# Human HCT116 colorectal cancer cells: serum-free stem-cell-enriching spheroids versus adherent parental cultures [1-284 of 852]

Spheroid culture in ultra-low-attachment flasks and serum-free stem-cell medium, with repeated dissociation and reseeding, is a common way to enrich cancer cells with stem-like, self-renewing properties. HCT116 colorectal carcinoma cells grown this way were compared with the same line grown as adherent monolayers in serum-containing DMEM. Because the two arms differ in attachment, medium and serum, differences reflect the whole culture regime and not only enrichment of a stem-like subpopulation.

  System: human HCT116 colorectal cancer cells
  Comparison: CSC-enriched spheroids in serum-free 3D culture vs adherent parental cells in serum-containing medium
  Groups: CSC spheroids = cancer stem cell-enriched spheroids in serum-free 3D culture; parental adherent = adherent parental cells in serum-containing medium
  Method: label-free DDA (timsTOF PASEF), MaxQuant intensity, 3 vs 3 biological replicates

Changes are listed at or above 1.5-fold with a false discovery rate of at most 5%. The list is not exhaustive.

Of 3288 proteins tested, 436 were higher and 416 lower in “CSC spheroids” than in “parental adherent”.

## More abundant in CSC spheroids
{"gene": "VIM", "protein_name": "Vimentin", "factor": "190×"}
{"gene": "GPX1", "protein_name": "Glutathione peroxidase 1", "factor": "43×"}
{"gene": "GRIPAP1", "protein_name": "GRIP1-associated protein 1", "factor": "38×"}
{"gene": "FTH1", "protein_name": "Ferritin heavy chain", "factor": "21×"}
{"gene": "TOMM6", "protein_name": "Mitochondrial import receptor subunit TOM6 homolog", "factor": "20×"}
{"gene": "PPIC", "protein_name": "Peptidyl-prolyl cis-trans isomerase C", "factor": "20×"}
{"gene": "TANK", "protein_name": "TRAF family member-associated NF-kappa-B activator", "factor": "19×"}
{"gene": "SRPK2/SRPK3", "protein_name": "SRSF protein kinase 2", "factor": "17×"}
{"gene": "GSTT2B/GSTT2", "protein_name": "Glutathione S-transferase theta-2B", "factor": "16×"}
{"gene": "CCDC50", "protein_name": "Coiled-coil domain-containing protein 50", "factor": "14×"}
{"gene": "PON2", "protein_name": "Serum paraoxonase/arylesterase 2", "factor": "13×"}
{"gene": "GPX4", "protein_name": "Phospholipid hydroperoxide glutathione peroxidase GPX4", "factor": "13×"}
{"gene": "NUCKS1", "protein_name": "Nuclear ubiquitous casein and cyclin-dependent kinase substrate 1", "factor": "12×"}
{"gene": "LSS", "protein_name": "Lanosterol synthase", "factor": "11×"}
{"gene": "SUPV3L1", "protein_name": "ATP-dependent RNA helicase SUPV3L1, mitochondrial", "factor": "10×"}
{"gene": "TMEM106B", "protein_name": "Transmembrane protein 106B", "factor": "10×"}
{"gene": "FAR1", "protein_name": "Fatty acyl-CoA reductase 1", "factor": "9.8×"}
{"gene": "IKBIP", "protein_name": "Inhibitor of nuclear factor kappa-B kinase-interacting protein", "factor": "9×"}
{"gene": "TMED1", "protein_name": "Transmembrane emp24 domain-containing protein 1", "factor": "8.2×"}
{"gene": "INTS6", "protein_name": "Integrator complex subunit 6", "factor": "8×"}
{"gene": "MVK", "protein_name": "Mevalonate kinase", "factor": "8×"}
{"gene": "VAMP3/VAMP2", "protein_name": "Vesicle-associated membrane protein 3", "factor": "7.9×"}
{"gene": "TOP2A", "protein_name": "DNA topoisomerase 2-alpha", "factor": "7.7×"}
{"gene": "YAP1", "protein_name": "Transcriptional coactivator YAP1", "factor": "7.5×"}
{"gene": "NSDHL", "protein_name": "Sterol-4-alpha-carboxylate 3-dehydrogenase, decarboxylating", "factor": "7.2×"}
{"gene": "GATC", "protein_name": "Glutamyl-tRNA(Gln) amidotransferase subunit C, mitochondrial", "factor": "7.1×"}
{"gene": "HMGCS1", "protein_name": "Hydroxymethylglutaryl-CoA synthase, cytoplasmic", "factor": "6.8×"}
{"gene": "BDH2", "protein_name": "Dehydrogenase/reductase SDR family member 6", "factor": "6.7×"}
{"gene": "TIGAR", "protein_name": "Fructose-2,6-bisphosphatase TIGAR", "factor": "6.5×"}
{"gene": "UAP1", "protein_name": "UDP-N-acetylhexosamine pyrophosphorylase", "factor": "6.4×"}
{"gene": "ACAT2", "protein_name": "Acetyl-CoA acetyltransferase, cytosolic", "factor": "6.3×"}
{"gene": "POGZ", "protein_name": "Pogo transposable element with ZNF domain", "factor": "6.3×"}
{"gene": "KGD4", "protein_name": "Alpha-ketoglutarate dehydrogenase component 4", "factor": "6.1×"}
{"gene": "TBK1", "protein_name": "Serine/threonine-protein kinase TBK1", "factor": "6×"}
{"gene": "RSF1", "protein_name": "Remodeling and spacing factor 1", "factor": "5.9×"}
{"gene": "SLC38A2", "protein_name": "Sodium-coupled neutral amino acid symporter 2", "factor": "5.9×"}
{"gene": "DNAJB4", "protein_name": "DnaJ homolog subfamily B member 4", "factor": "5.6×"}
{"gene": "LZTFL1", "protein_name": "Leucine zipper transcription factor-like protein 1", "factor": "5.6×"}
{"gene": "TP53I11", "protein_name": "Tumor protein p53-inducible protein 11", "factor": "5.4×"}
{"gene": "EIF4EBP2", "protein_name": "Eukaryotic translation initiation factor 4E-binding protein 2", "factor": "5.4×"}
{"gene": "VIL1", "protein_name": "Villin-1", "factor": "5.2×"}
{"gene": "PALLD", "protein_name": "Palladin", "factor": "5.2×"}
{"gene": "MACROH2A2", "protein_name": "Core histone macro-H2A.2", "factor": "5.2×"}
{"gene": "IKBKG", "protein_name": "NF-kappa-B essential modulator", "factor": "5.2×"}
{"gene": "GLA", "protein_name": "Alpha-galactosidase A", "factor": "5.1×"}
{"gene": "PTPN6", "protein_name": "Tyrosine-protein phosphatase non-receptor type 6", "factor": "5.1×"}
{"gene": "SEC16A", "protein_name": "Protein transport protein Sec16A", "factor": "5.1×"}
{"gene": "DNAJC1", "protein_name": "DnaJ homolog subfamily C member 1", "factor": "5×"}
{"gene": "HID1", "protein_name": "Protein HID1", "factor": "5×"}
{"gene": "PDLIM5", "protein_name": "PDZ and LIM domain protein 5", "factor": "5×"}
{"gene": "DSC2", "protein_name": "Desmocollin-2", "factor": "4.9×"}
{"gene": "SDCBP", "protein_name": "Syntenin-1", "factor": "4.8×"}
{"gene": "ERBIN", "protein_name": "Erbin", "factor": "4.8×"}
{"gene": "TNPO2", "protein_name": "Transportin-2", "factor": "4.7×"}
{"gene": "CRIP1", "protein_name": "Cysteine-rich protein 1", "factor": "4.7×"}
{"gene": "HMGA2", "protein_name": "High mobility group protein HMGI-C", "factor": "4.7×"}
{"gene": "RRAGA/RRAGB", "protein_name": "Ras-related GTP-binding protein A", "factor": "4.7×"}
{"gene": "SCLY", "protein_name": "Selenocysteine lyase", "factor": "4.7×"}
{"gene": "FLOT2", "protein_name": "Flotillin-2", "factor": "4.7×"}
{"gene": "HNRNPH3", "protein_name": "Heterogeneous nuclear ribonucleoprotein H3", "factor": "4.6×"}
{"gene": "NDUFS8", "protein_name": "NADH dehydrogenase [ubiquinone] iron-sulfur protein 8, mitochondrial", "factor": "4.6×"}
{"gene": "TRIM16", "protein_name": "Tripartite motif-containing protein 16", "factor": "4.6×"}
{"gene": "DIDO1", "protein_name": "Death-inducer obliterator 1", "factor": "4.6×"}
{"gene": "SNAPIN", "protein_name": "SNARE-associated protein Snapin", "factor": "4.5×"}
{"gene": "HNRNPH2", "protein_name": "Heterogeneous nuclear ribonucleoprotein H2", "factor": "4.5×"}
{"gene": "RAP1A", "protein_name": "Ras-related protein Rap-1A", "factor": "4.5×"}
{"gene": "UBE4B", "protein_name": "Ubiquitin conjugation factor E4 B", "factor": "4.4×"}
{"gene": "NDRG1", "protein_name": "Protein NDRG1", "factor": "4.4×"}
{"gene": "PLCG2", "protein_name": "1-phosphatidylinositol 4,5-bisphosphate phosphodiesterase gamma-2", "factor": "4.4×"}
{"gene": "PCYT2", "protein_name": "Ethanolamine-phosphate cytidylyltransferase", "factor": "4.4×"}
{"gene": "ALDOC", "protein_name": "Fructose-bisphosphate aldolase C", "factor": "4.3×"}
{"gene": "SLC12A2", "protein_name": "Solute carrier family 12 member 2", "factor": "4.3×"}
{"gene": "MANF", "protein_name": "Mesencephalic astrocyte-derived neurotrophic factor", "factor": "4.2×"}
{"gene": "H1-4/H1-3", "protein_name": "Histone H1.4", "factor": "4.2×"}
{"gene": "FDFT1", "protein_name": "Squalene synthase", "factor": "4.2×"}
{"gene": "PKIB", "protein_name": "cAMP-dependent protein kinase inhibitor beta", "factor": "4.1×"}
{"gene": "DHCR24", "protein_name": "Delta(24)-sterol reductase", "factor": "4×"}
{"gene": "MAP1S", "protein_name": "Microtubule-associated protein 1S", "factor": "4×"}
{"gene": "CORO1B", "protein_name": "Coronin-1B", "factor": "4×"}
{"gene": "JPT2", "protein_name": "Jupiter microtubule associated homolog 2", "factor": "4×"}
{"gene": "MROH1", "protein_name": "Maestro heat-like repeat-containing protein family member 1", "factor": "3.9×"}
{"gene": "ACAA2", "protein_name": "3-ketoacyl-CoA thiolase, mitochondrial", "factor": "3.9×"}
{"gene": "NIPBL", "protein_name": "Nipped-B-like protein", "factor": "3.9×"}
{"gene": "HMOX1", "protein_name": "Heme oxygenase 1", "factor": "3.9×"}
{"gene": "CD109", "protein_name": "CD109 antigen", "factor": "3.8×"}
{"gene": "HMGN5", "protein_name": "High mobility group nucleosome-binding domain-containing protein 5", "factor": "3.8×"}
{"gene": "FAT1", "protein_name": "Protocadherin Fat 1", "factor": "3.8×"}
{"gene": "CCND1", "protein_name": "G1/S-specific cyclin-D1", "factor": "3.7×"}
{"gene": "MRPL17", "protein_name": "Large ribosomal subunit protein bL17m", "factor": "3.7×"}
{"gene": "SLC30A7", "protein_name": "Zinc transporter 7", "factor": "3.6×"}
{"gene": "DUSP3", "protein_name": "Dual specificity protein phosphatase 3", "factor": "3.6×"}
{"gene": "TAF15", "protein_name": "TATA-binding protein-associated factor 2N", "factor": "3.5×"}
{"gene": "GNS", "protein_name": "N-acetylglucosamine-6-sulfatase", "factor": "3.5×"}
{"gene": "SYNRG", "protein_name": "Synergin gamma", "factor": "3.5×"}
{"gene": "MACROH2A1", "protein_name": "Core histone macro-H2A.1", "factor": "3.4×"}
{"gene": "FKBP2", "protein_name": "Peptidyl-prolyl cis-trans isomerase FKBP2", "factor": "3.4×"}
{"gene": "MAP7", "protein_name": "Ensconsin", "factor": "3.4×"}
{"gene": "RPS21", "protein_name": "Small ribosomal subunit protein eS21", "factor": "3.4×"}
{"gene": "ATP6V0A1", "protein_name": "V-type proton ATPase 116 kDa subunit a 1", "factor": "3.3×"}
{"gene": "NME7", "protein_name": "Nucleoside diphosphate kinase homolog 7", "factor": "3.3×"}
{"gene": "SLC25A22", "protein_name": "Mitochondrial glutamate carrier 1", "factor": "3.3×"}
{"gene": "GLUL", "protein_name": "Glutamine synthetase", "factor": "3.3×"}
{"gene": "SHOC2", "protein_name": "Leucine-rich repeat protein SHOC-2", "factor": "3.3×"}
{"gene": "PI4K2A", "protein_name": "Phosphatidylinositol 4-kinase type 2-alpha", "factor": "3.3×"}
{"gene": "SRSF5", "protein_name": "Serine/arginine-rich splicing factor 5", "factor": "3.3×"}
{"gene": "H3-7", "protein_name": "Histone H3-7", "factor": "3.2×"}
{"gene": "TXNDC17", "protein_name": "Thioredoxin domain-containing protein 17", "factor": "3.2×"}
{"gene": "GATAD2A", "protein_name": "Transcriptional repressor p66-alpha", "factor": "3.2×"}
{"gene": "FDPS", "protein_name": "Farnesyl pyrophosphate synthase", "factor": "3.2×"}
{"gene": "ACSS2", "protein_name": "Acetyl-coenzyme A synthetase, cytoplasmic", "factor": "3.2×"}
{"gene": "HMGN2", "protein_name": "Non-histone chromosomal protein HMG-17", "factor": "3.2×"}
{"gene": "CDK4", "protein_name": "Cyclin-dependent kinase 4", "factor": "3.2×"}
{"gene": "SLC12A4/SLC12A6", "protein_name": "Solute carrier family 12 member 4", "factor": "3.1×"}
{"gene": "LIG3", "protein_name": "DNA ligase 3", "factor": "3.1×"}
{"gene": "ATP5MF", "protein_name": "ATP synthase F(0) complex subunit f, mitochondrial", "factor": "3.1×"}
{"gene": "ACP1", "protein_name": "Low molecular weight phosphotyrosine protein phosphatase", "factor": "3.1×"}
{"gene": "STAMBP", "protein_name": "STAM-binding protein", "factor": "3×"}
{"gene": "VPS33B", "protein_name": "Vacuolar protein sorting-associated protein 33B", "factor": "3×"}
{"gene": "AKR7A2/AKR7L", "protein_name": "Aflatoxin B1 aldehyde reductase member 2", "factor": "3×"}
{"gene": "PML", "protein_name": "Protein PML", "factor": "3×"}
{"gene": "DYNC1LI2", "protein_name": "Cytoplasmic dynein 1 light intermediate chain 2", "factor": "3×"}
{"gene": "MVD", "protein_name": "Diphosphomevalonate decarboxylase", "factor": "3×"}
{"gene": "PLAUR", "protein_name": "Urokinase plasminogen activator surface receptor", "factor": "3×"}
{"gene": "APPL2", "protein_name": "DCC-interacting protein 13-beta", "factor": "3×"}
{"gene": "DFFB", "protein_name": "DNA fragmentation factor subunit beta", "factor": "2.9×"}
{"gene": "STX7", "protein_name": "Syntaxin-7", "factor": "2.9×"}
{"gene": "MID1", "protein_name": "E3 ubiquitin-protein ligase Midline-1", "factor": "2.9×"}

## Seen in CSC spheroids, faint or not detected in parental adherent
{"symbol": "RSU1", "protein": "Ras suppressor protein 1", "replicates_detected": "3/3"}
{"symbol": "TAX1BP3", "protein": "Tax1-binding protein 3", "replicates_detected": "3/3"}
{"symbol": "TSTD1", "protein": "Thiosulfate:glutathione sulfurtransferase", "replicates_detected": "3/3"}
{"symbol": "STX10", "protein": "Syntaxin-10", "replicates_detected": "3/3"}
{"symbol": "ARFGAP2", "protein": "ADP-ribosylation factor GTPase-activating protein 2", "replicates_detected": "3/3"}
{"symbol": "MECP2", "protein": "Methyl-CpG-binding protein 2", "replicates_detected": "3/3"}
{"symbol": "CBL", "protein": "E3 ubiquitin-protein ligase CBL", "replicates_detected": "3/3"}

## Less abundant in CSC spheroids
{"gene": "GGCX", "description": "Vitamin K-dependent gamma-carboxylase", "factor": "38×"}
{"gene": "GNA13", "description": "Guanine nucleotide-binding protein subunit alpha-13", "factor": "30×"}
{"gene": "ALDH1A3", "description": "Retinaldehyde dehydrogenase 3", "factor": "28×"}
{"gene": "EPB41L1", "description": "Band 4.1-like protein 1", "factor": "27×"}
{"gene": "STK39", "description": "STE20/SPS1-related proline-alanine-rich protein kinase", "factor": "20×"}
{"gene": "UTP11", "description": "Probable U3 small nucleolar RNA-associated protein 11", "factor": "20×"}
{"gene": "GET4", "description": "Golgi to ER traffic protein 4 homolog", "factor": "17×"}
{"gene": "SSBP1", "description": "Single-stranded DNA-binding protein, mitochondrial", "factor": "17×"}
{"gene": "PRRC1", "description": "Protein PRRC1", "factor": "17×"}
{"gene": "GDF15", "description": "Growth/differentiation factor 15", "factor": "14×"}
{"gene": "MARCHF5", "description": "E3 ubiquitin-protein ligase MARCHF5", "factor": "13×"}
{"gene": "ISYNA1", "description": "Inositol-3-phosphate synthase 1", "factor": "11×"}
{"gene": "PRIM1", "description": "DNA primase small subunit", "factor": "9.8×"}
{"gene": "GALK1", "description": "Galactokinase", "factor": "9.4×"}
{"gene": "BUB1B", "description": "Mitotic checkpoint serine/threonine-protein kinase BUB1 beta", "factor": "9.3×"}
{"gene": "BLMH", "description": "Bleomycin hydrolase", "factor": "8.8×"}
{"gene": "NLE1", "description": "Notchless protein homolog 1", "factor": "8×"}
{"gene": "MED24", "description": "Mediator of RNA polymerase II transcription subunit 24", "factor": "7.6×"}
{"gene": "C2orf49", "description": "Ashwin", "factor": "7.3×"}
{"gene": "EIF4EBP1", "description": "Eukaryotic translation initiation factor 4E-binding protein 1", "factor": "7.1×"}
{"gene": "NDUFS5", "description": "NADH dehydrogenase [ubiquinone] iron-sulfur protein 5", "factor": "7×"}
{"gene": "DHX57", "description": "Putative ATP-dependent RNA helicase DHX57", "factor": "6.9×"}
{"gene": "GFM2", "description": "Ribosome-releasing factor 2, mitochondrial", "factor": "6.7×"}
{"gene": "ORC3", "description": "Origin recognition complex subunit 3", "factor": "6.6×"}
{"gene": "NDUFB6", "description": "NADH dehydrogenase [ubiquinone] 1 beta subcomplex subunit 6", "factor": "6.5×"}
{"gene": "METTL1", "description": "tRNA (guanine-N(7)-)-methyltransferase", "factor": "6.5×"}
{"gene": "IMP4", "description": "U3 small nucleolar ribonucleoprotein protein IMP4", "factor": "6.4×"}
{"gene": "MYO18A", "description": "Unconventional myosin-XVIIIa", "factor": "6.2×"}
{"gene": "NDUFA9", "description": "NADH dehydrogenase [ubiquinone] 1 alpha subcomplex subunit 9, mitochondrial", "factor": "6.2×"}
{"gene": "ARHGAP29", "description": "Rho GTPase-activating protein 29", "factor": "6.1×"}
{"gene": "DUT", "description": "Deoxyuridine 5'-triphosphate nucleotidohydrolase, mitochondrial", "factor": "5.9×"}
{"gene": "ASNS", "description": "Asparagine synthetase [glutamine-hydrolyzing]", "factor": "5.9×"}
{"gene": "CHP1", "description": "Calcineurin B homologous protein 1", "factor": "5.8×"}
{"gene": "ABRACL", "description": "Costars family protein ABRACL", "factor": "5.6×"}
{"gene": "PPIL2", "description": "RING-type E3 ubiquitin-protein ligase PPIL2", "factor": "5.6×"}
{"gene": "ERLIN1", "description": "Erlin-1", "factor": "5.4×"}
{"gene": "MED15", "description": "Mediator of RNA polymerase II transcription subunit 15", "factor": "4.9×"}
{"gene": "VRK1", "description": "Serine/threonine-protein kinase VRK1", "factor": "4.9×"}
{"gene": "DHX37", "description": "Probable ATP-dependent RNA helicase DHX37", "factor": "4.9×"}
{"gene": "SAP18", "description": "Histone deacetylase complex subunit SAP18", "factor": "4.8×"}
{"gene": "ADIRF", "description": "Adipogenesis regulatory factor", "factor": "4.8×"}
{"gene": "PRKCA/PRKCB", "description": "Protein kinase C alpha type", "factor": "4.8×"}
{"gene": "DNAJC5", "description": "DnaJ homolog subfamily C member 5", "factor": "4.8×"}
{"gene": "TPD52L1", "description": "Tumor protein D53", "factor": "4.8×"}
{"gene": "TAF6L", "description": "TAF6-like RNA polymerase II p300/CBP-associated factor-associated factor 65 kDa subunit 6L", "factor": "4.6×"}
{"gene": "TAB1", "description": "TGF-beta-activated kinase 1 and MAP3K7-binding protein 1", "factor": "4.6×"}
{"gene": "PDHX", "description": "Pyruvate dehydrogenase protein X component, mitochondrial", "factor": "4.6×"}
{"gene": "CDC123", "description": "Translation initiation factor eIF2 assembly protein", "factor": "4.5×"}
{"gene": "CA2", "description": "Carbonic anhydrase 2", "factor": "4.5×"}
{"gene": "BCS1L", "description": "Mitochondrial chaperone BCS1", "factor": "4.5×"}
{"gene": "SLC25A32", "description": "Solute carrier family 25 member 32", "factor": "4.5×"}
{"gene": "SRSF11", "description": "Serine/arginine-rich splicing factor 11", "factor": "4.4×"}
{"gene": "COX5A", "description": "Cytochrome c oxidase subunit 5A, mitochondrial", "factor": "4.4×"}
{"gene": "TXN2", "description": "Thioredoxin, mitochondrial", "factor": "4.3×"}
{"gene": "LTV1", "description": "Protein LTV1 homolog", "factor": "4.3×"}
{"gene": "MDC1", "description": "Mediator of DNA damage checkpoint protein 1", "factor": "4.2×"}
{"gene": "MRPL2", "description": "Large ribosomal subunit protein uL2m", "factor": "4.2×"}
{"gene": "FNBP4", "description": "Formin-binding protein 4", "factor": "4.2×"}
{"gene": "FAM136A", "description": "Protein FAM136A", "factor": "4.2×"}
{"gene": "VAC14", "description": "Protein VAC14 homolog", "factor": "4.2×"}
{"gene": "OCLN", "description": "Occludin", "factor": "4.2×"}
{"gene": "RPL31", "description": "Large ribosomal subunit protein eL31", "factor": "4.2×"}
{"gene": "RPL38", "description": "Large ribosomal subunit protein eL38", "factor": "4.1×"}
{"gene": "GTPBP10", "description": "GTP-binding protein 10", "factor": "4.1×"}
{"gene": "TEX10", "description": "Testis-expressed protein 10", "factor": "4.1×"}
{"gene": "DDX49", "description": "Probable ATP-dependent RNA helicase DDX49", "factor": "4.1×"}
{"gene": "MTPAP", "description": "Poly(A) RNA polymerase, mitochondrial", "factor": "4×"}
{"gene": "CWC27", "description": "Spliceosome-associated protein CWC27 homolog", "factor": "4×"}
{"gene": "LSM8", "description": "U6 snRNA-associated Sm-like protein LSm8", "factor": "3.9×"}
{"gene": "GPT2", "description": "Alanine aminotransferase 2", "factor": "3.9×"}
{"gene": "FANCI", "description": "Fanconi anemia group I protein", "factor": "3.9×"}
{"gene": "FOXK2", "description": "Forkhead box protein K2", "factor": "3.9×"}
{"gene": "TRIM32", "description": "E3 ubiquitin-protein ligase TRIM32", "factor": "3.9×"}
{"gene": "PLIN2", "description": "Perilipin-2", "factor": "3.8×"}
{"gene": "TTC27", "description": "Tetratricopeptide repeat protein 27", "factor": "3.8×"}
{"gene": "RPS16", "description": "Small ribosomal subunit protein uS9", "factor": "3.8×"}
{"gene": "MRPS27", "description": "Small ribosomal subunit protein mS27", "factor": "3.8×"}
{"gene": "IRF6", "description": "Interferon regulatory factor 6", "factor": "3.7×"}
{"gene": "EGFR", "description": "Epidermal growth factor receptor", "factor": "3.7×"}
{"gene": "LRWD1", "description": "Leucine-rich repeat and WD repeat-containing protein 1", "factor": "3.7×"}
{"gene": "PROCR", "description": "Endothelial protein C receptor", "factor": "3.7×"}
{"gene": "ANXA3", "description": "Annexin A3", "factor": "3.7×"}
{"gene": "GTPBP1", "description": "GTP-binding protein 1", "factor": "3.7×"}
{"gene": "SOAT1", "description": "Sterol O-acyltransferase 1", "factor": "3.7×"}
{"gene": "NOP14", "description": "Nucleolar protein 14", "factor": "3.7×"}
{"gene": "SLC27A4", "description": "Long-chain fatty acid transport protein 4", "factor": "3.6×"}
{"gene": "ZNG1A/ZNG1E/ZNG1C/…", "description": "Zinc-regulated GTPase metalloprotein activator 1A", "factor": "3.6×"}
{"gene": "NUP210", "description": "Nuclear pore membrane glycoprotein 210", "factor": "3.6×"}
{"gene": "EIF4E2", "description": "Eukaryotic translation initiation factor 4E type 2", "factor": "3.6×"}
{"gene": "TUBB8", "description": "Tubulin beta-8 chain", "factor": "3.6×"}
{"gene": "WDR77", "description": "Methylosome protein WDR77", "factor": "3.5×"}
{"gene": "PDPR", "description": "Pyruvate dehydrogenase phosphatase regulatory subunit, mitochondrial", "factor": "3.5×"}
{"gene": "UTP20", "description": "Small subunit processome component 20 homolog", "factor": "3.5×"}
{"gene": "CBX5", "description": "Chromobox protein homolog 5", "factor": "3.5×"}
{"gene": "TDP2", "description": "Tyrosyl-DNA phosphodiesterase 2", "factor": "3.5×"}
{"gene": "MRPS17", "description": "Small ribosomal subunit protein uS17m", "factor": "3.5×"}
{"gene": "HLTF", "description": "Helicase-like transcription factor", "factor": "3.5×"}
{"gene": "USP39", "description": "Ubiquitin carboxyl-terminal hydrolase 39", "factor": "3.5×"}
{"gene": "POLR2C", "description": "DNA-directed RNA polymerase II subunit RPB3", "factor": "3.5×"}
{"gene": "LSM4", "description": "U6 snRNA-associated Sm-like protein LSm4", "factor": "3.4×"}
{"gene": "BUD31", "description": "Protein BUD31 homolog", "factor": "3.4×"}
{"gene": "CNOT3", "description": "CCR4-NOT transcription complex subunit 3", "factor": "3.4×"}
{"gene": "GATD3", "description": "Glutamine amidotransferase-like class 1 domain-containing protein 3, mitochondrial", "factor": "3.4×"}
{"gene": "MRPL15", "description": "Large ribosomal subunit protein uL15m", "factor": "3.4×"}
{"gene": "ARMC6", "description": "Armadillo repeat-containing protein 6", "factor": "3.3×"}
{"gene": "ESYT2", "description": "Extended synaptotagmin-2", "factor": "3.3×"}
{"gene": "RDX", "description": "Radixin", "factor": "3.2×"}
{"gene": "GTF3C5", "description": "General transcription factor 3C polypeptide 5", "factor": "3.2×"}
{"gene": "HLA-B", "description": "HLA class I histocompatibility antigen, B alpha chain", "factor": "3.2×"}
{"gene": "PCK2", "description": "Phosphoenolpyruvate carboxykinase [GTP], mitochondrial", "factor": "3.2×"}
{"gene": "VIRMA", "description": "Protein virilizer homolog", "factor": "3.2×"}
{"gene": "FBXO30", "description": "F-box only protein 30", "factor": "3.2×"}
{"gene": "BMS1", "description": "Ribosome biogenesis protein BMS1 homolog", "factor": "3.2×"}
{"gene": "RRAS2", "description": "Ras-related protein R-Ras2", "factor": "3.2×"}
{"gene": "DIS3", "description": "Exosome complex exonuclease RRP44", "factor": "3.1×"}
{"gene": "F11R", "description": "Junctional adhesion molecule A", "factor": "3.1×"}
{"gene": "MINPP1", "description": "Multiple inositol polyphosphate phosphatase 1", "factor": "3.1×"}
{"gene": "BRD4", "description": "Bromodomain-containing protein 4", "factor": "3.1×"}
{"gene": "GPRC5A", "description": "Retinoic acid-induced protein 3", "factor": "3.1×"}
{"gene": "EXOSC9", "description": "Exosome complex component RRP45", "factor": "3.1×"}
{"gene": "CD44", "description": "CD44 antigen", "factor": "3.1×"}
{"gene": "IMP3", "description": "U3 small nucleolar ribonucleoprotein protein IMP3", "factor": "3.1×"}
{"gene": "CAV2", "description": "Caveolin-2", "factor": "3×"}
{"gene": "ZNF148", "description": "Zinc finger protein 148", "factor": "3×"}
{"gene": "HSP90AB2P", "description": "Putative heat shock protein HSP 90-beta 2", "factor": "3×"}
{"gene": "SLC1A5", "description": "Neutral amino acid transporter B(0)", "factor": "3×"}
{"gene": "PRDX3", "description": "Thioredoxin-dependent peroxide reductase, mitochondrial", "factor": "3×"}
{"gene": "DNAJC2", "description": "DnaJ homolog subfamily C member 2", "factor": "3×"}

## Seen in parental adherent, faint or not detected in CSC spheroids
{"gene": "AATF", "protein": "Protein AATF", "replicates_detected": "3/3"}
{"gene": "NDUFA11", "protein": "NADH dehydrogenase [ubiquinone] 1 alpha subcomplex subunit 11", "replicates_detected": "3/3"}
{"gene": "DHFR", "protein": "Dihydrofolate reductase", "replicates_detected": "3/3"}
{"gene": "MACROD1", "protein": "ADP-ribose glycohydrolase MACROD1", "replicates_detected": "3/3"}
{"gene": "MAPK3", "protein": "Mitogen-activated protein kinase 3", "replicates_detected": "3/3"}
{"gene": "PIK3C2A", "protein": "Phosphatidylinositol 4-phosphate 3-kinase C2 domain-containing subunit alpha", "replicates_detected": "3/3"}
{"gene": "THOC6", "protein": "THO complex subunit 6", "replicates_detected": "3/3"}
{"gene": "RMND1", "protein": "Required for meiotic nuclear division protein 1 homolog", "replicates_detected": "3/3"}
{"gene": "HSPA14", "protein": "Heat shock 70 kDa protein 14", "replicates_detected": "3/3"}
{"gene": "LAMTOR3", "protein": "Ragulator complex protein LAMTOR3", "replicates_detected": "3/3"}
{"gene": "INTS15", "protein": "Integrator complex subunit 15", "replicates_detected": "3/3"}
{"gene": "MCCC1", "protein": "Methylcrotonoyl-CoA carboxylase subunit alpha, mitochondrial", "replicates_detected": "3/3"}
{"gene": "F3", "protein": "Tissue factor", "replicates_detected": "3/3"}
{"gene": "REPS1", "protein": "RalBP1-associated Eps domain-containing protein 1", "replicates_detected": "3/3"}
{"gene": "SMYD3", "protein": "Histone-lysine N-methyltransferase SMYD3", "replicates_detected": "3/3"}
{"gene": "ORC2", "protein": "Origin recognition complex subunit 2", "replicates_detected": "3/3"}
{"gene": "RPS6KA3/RPS6KA6", "protein": "Ribosomal protein S6 kinase alpha-3", "replicates_detected": "3/3"}
{"gene": "GATD1", "protein": "Glutamine amidotransferase-like class 1 domain-containing protein 1", "replicates_detected": "3/3"}
{"gene": "PTPRA", "protein": "Receptor-type tyrosine-protein phosphatase alpha", "replicates_detected": "3/3"}
{"gene": "IRF2BP1", "protein": "Interferon regulatory factor 2-binding protein 1", "replicates_detected": "3/3"}
{"gene": "TYMS", "protein": "Thymidylate synthase", "replicates_detected": "3/3"}
{"gene": "CPNE2", "protein": "Copine-2", "replicates_detected": "3/3"}

Several cholesterol-synthesis enzymes (HMGCS1, MVK, FDFT1, LSS, NSDHL) are higher in spheroids, which fits both the authors' emphasis on the mevalonate pathway and the expected response of cells deprived of serum lipoproteins. Vimentin rises most strongly, and antioxidant and iron-storage proteins (GPX1, GPX4, FTH1) are also up, while several complex I subunits (NDUFS5, NDUFB6, NDUFA9, NDUFS3) are lower. Large fold changes for proteins near the detection limit in one arm partly reflect imputation of missing values.